== TYW5, tRNA wybutosine-synthesizing protein 5 in Gallus gallus [A0A3Q2TWV5] ==

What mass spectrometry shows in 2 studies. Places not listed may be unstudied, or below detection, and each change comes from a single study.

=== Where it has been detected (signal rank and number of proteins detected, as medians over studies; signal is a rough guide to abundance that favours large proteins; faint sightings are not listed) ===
midbrain  no. 3600 of 5800 (1 study)

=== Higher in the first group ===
chondrogenic micromass cultures from chicken embryonic limb bud chondroprogenitor cells; day 15 vs day 1 of chondrogenic culture: 1.7× (n=3)
chondrogenic micromass cultures from chicken embryonic limb bud chondroprogenitor cells; day 6 vs day 1 of chondrogenic culture: 1.6× (n=3)